== Bcap31 – B-cell receptor-associated protein, Mesocricetus auratus ==

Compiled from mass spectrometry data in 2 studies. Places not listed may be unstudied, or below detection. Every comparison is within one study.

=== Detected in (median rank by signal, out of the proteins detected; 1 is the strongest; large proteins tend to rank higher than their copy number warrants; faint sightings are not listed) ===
- BHK-21 cells	rank 280 of 7000 (1 study)
- inferior colliculus	rank 2200 of 5000 (1 study)

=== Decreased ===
- hamster BHK-21 fibroblast cells; 4 °C cold exposure vs 37 °C: 1.6× (n=4)